# trpE Anthranilate synthase component 1, Bordetella pertussis

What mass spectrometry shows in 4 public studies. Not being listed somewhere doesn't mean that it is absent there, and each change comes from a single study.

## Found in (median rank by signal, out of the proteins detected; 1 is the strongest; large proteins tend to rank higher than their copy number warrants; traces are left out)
cultured cells — no. 240 of 1500 (3 studies, 200 to 500)

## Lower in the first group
iron-depleted vs iron-replete medium, wild type — Bordetella pertussis Tohama I cultured in Steiner-Scholte medium — 10-fold (n=4)
iron-depleted vs iron-replete medium, hfq mutant — Bordetella pertussis Tohama I cultured in Steiner-Scholte medium — 13-fold (n=4)